# Staphylococcus aureus Uncharacterized protein (SAUSA300_2348)

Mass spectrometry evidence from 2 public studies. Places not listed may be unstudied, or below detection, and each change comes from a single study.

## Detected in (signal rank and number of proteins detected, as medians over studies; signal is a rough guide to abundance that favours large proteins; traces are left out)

* cultured cells | rank 810 of 1600 (2 studies, 420 to 1200)

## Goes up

* growth on bovine serum vs growth on BHI, in Staphylococcus aureus JE2 (MRSA) cultures grown on agar: 1.9x (n=5)

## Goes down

* 6 µM L15 (5 h) vs DMSO, in Staphylococcus aureus USA300 Lac (JE2) cells: 1.8x (n=4)
* growth in milk vs growth on bovine serum, in Staphylococcus aureus JE2 (MRSA) cultures grown on agar: 3.1x (n=5)